# Drosophila melanogaster Ag5r (Antigen 5-related, isoform A)

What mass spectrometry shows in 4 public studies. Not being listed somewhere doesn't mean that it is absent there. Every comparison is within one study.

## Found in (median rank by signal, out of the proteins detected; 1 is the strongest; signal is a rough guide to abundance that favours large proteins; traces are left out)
- midgut: #1500 of 2400 (1 study)

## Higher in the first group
- Lsp2 RNAi vs lacZ RNAi control [adult female Drosophila melanogaster at day 4]: 2× (n=6)
- P. entomophila infection (16 h) vs uninfected [dissected guts of adult female Drosophila melanogaster]: 2.1× (n=5)
- salm knockdown vs wild type [indirect flight muscles of adult Drosophila melanogaster]: 3.4× (n=2)
- 0 h RPF vs -4 h RPF [midguts of w1118 Drosophila melanogaster animals]: 1.6× (n=4)